# Trypanosoma cruzi Tc00.1047053504181.20 (40S ribosomal protein S23, putative) [Q4DTQ1]

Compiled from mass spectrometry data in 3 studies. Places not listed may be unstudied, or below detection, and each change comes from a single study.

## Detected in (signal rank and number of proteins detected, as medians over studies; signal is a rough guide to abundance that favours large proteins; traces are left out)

- amastigotes — no. 140 of 4700 (1 study)
- cultured cells — no. 120 of 1900 (1 study)
- epimastigotes — no. 260 of 7500 (1 study)
- trypomastigotes — no. 290 of 3400 (1 study)
- cultured cells — no. 270 of 2600 (2 studies, 110 to 430)
- cultured cells (Trypanosoma cruzi with Rattus norvegicus) — no. 770 of 3100 (1 study)

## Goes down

- metacyclic trypomastigotes vs epimastigotes [Trypanosoma cruzi Sylvio X10 metacyclic trypomastigotes purified from culture vs Trypanosoma cruzi Sylvio X10 epimastigotes from axenic culture]: 2.5× (n=4)
- amastigotes vs epimastigotes [Trypanosoma cruzi Sylvio X10 amastigotes purified from infected H9-C2 cardiomyocyte cultures vs Trypanosoma cruzi Sylvio X10 epimastigotes from axenic culture]: 1.6× (n=4)